Testis expressed 264, ER-phagy receptor (TEX264) in Sus scrofa

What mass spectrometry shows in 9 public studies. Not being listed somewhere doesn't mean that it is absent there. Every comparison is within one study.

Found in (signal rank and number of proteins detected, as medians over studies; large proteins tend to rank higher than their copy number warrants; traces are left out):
liver — rank 2000 of 5600 (1 study)
pancreatic ductal organoids — rank 2700 of 8300 (1 study)
cecum — rank 2000 of 3500 (1 study)
duodenum — rank 2000 of 3500 (1 study)
proximal colon — rank 2400 of 3500 (1 study)
pancreas — rank 3300 of 6500 (2 studies, 3200 to 3400)
granulosa cells — rank 2900 of 4300 (1 study)
anterior pituitary cells — rank 3700 of 6400 (1 study)

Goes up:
longissimus dorsi muscle of large-body Lijiang pigs; 6 months vs 0 months old, large-body Lijiang pigs: 1.8-fold (n=3)

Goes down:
backfat of Ningxiang barrow pigs; 360 days vs 60 days of age: 1.4-fold (n=3)